== 60S ribosomal protein L14 (RPL14), Canis lupus [F1PF85] ==

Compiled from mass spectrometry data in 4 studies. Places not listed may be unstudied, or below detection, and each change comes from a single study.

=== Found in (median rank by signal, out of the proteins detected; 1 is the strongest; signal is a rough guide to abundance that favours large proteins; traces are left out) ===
endothelial colony-forming cells	rank 310 of 7200 (1 study)
MDCK cells (Canis lupus familiaris with Influenza A virus)	rank 240 of 1300 (1 study)
SI-6 cells (Canis lupus familiaris with Influenza A virus)	rank 240 of 1300 (1 study)
mammary tumor	rank 1300 of 2000 (1 study)

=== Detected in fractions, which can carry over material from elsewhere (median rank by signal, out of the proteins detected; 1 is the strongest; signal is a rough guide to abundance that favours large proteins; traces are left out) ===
dog uterine stromal cells, extracellular vesicles	rank 78 of 2200 (1 study)